## Neurospora crassa NCU06017, Thiosulfate sulfurtransferase [Q7S3W5]

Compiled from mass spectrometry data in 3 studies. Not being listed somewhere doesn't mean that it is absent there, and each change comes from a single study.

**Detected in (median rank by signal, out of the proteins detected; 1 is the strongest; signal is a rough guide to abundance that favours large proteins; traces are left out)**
• cultured cells: #960 of 3200 (2 studies, 940 to 970)
• conidia: #1000 of 3600 (1 study)
• mycelium: #2000 of 3600 (1 study)